APZ42_015115, MOSC domain-containing protein in Daphnia magna

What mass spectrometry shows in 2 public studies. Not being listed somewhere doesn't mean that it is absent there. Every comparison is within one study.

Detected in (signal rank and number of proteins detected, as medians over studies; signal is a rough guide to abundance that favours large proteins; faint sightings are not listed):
- gut: #550 of 5000 (1 study)
- whole body: #740 of 4400 (1 study)
- whole organism: #1100 of 2300 (1 study)